## Oligoribonuclease, mitochondrial (REXO2), Bos taurus [A2VE52]

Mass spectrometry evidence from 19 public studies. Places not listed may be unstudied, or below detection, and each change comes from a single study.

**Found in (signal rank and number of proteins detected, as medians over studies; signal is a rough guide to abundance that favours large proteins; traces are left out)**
• submandibular gland [#250 of 3100 (1 study)]
• soft palate epithelial cells (Bos taurus with Foot-and-mouth disease virus) [#420 of 2400 (1 study)]
• embryo [#440 of 1700 (1 study)]
• 4-6 cell embryo [#430 of 1600 (1 study)]
• rumen wall [#290 of 560 (1 study)]
• 8-12 cell embryo [#560 of 1600 (1 study)]
• oocytes [#380 of 700 (2 studies, 350 to 410)]
• MDBK cells [#820 of 3100 (1 study)]
• MDBK cells (Bos taurus with Caprine alphaherpesvirus 1) [#890 of 3100 (1 study)]
• sperm [#730 of 1700 (3 studies, 690 to 1200)]
• corpus luteum [#760 of 1700 (1 study)]
• testis [#1200 of 4400 (1 study)]
• myoblasts [#1500 of 4800 (1 study)]
• blastocyst [#990 of 2200 (2 studies, 910 to 1100)]
• endometrial epithelial cells [#1000 of 1700 (1 study)]
• granulosa cells [#1900 of 4100 (1 study)]
• kidney [#3200 of 5200 (1 study)]

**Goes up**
• anterior pituitary gland of 21-week-old Angus heifer calves; high plane of nutrition vs moderate plane of nutrition: 1.9x (n=12)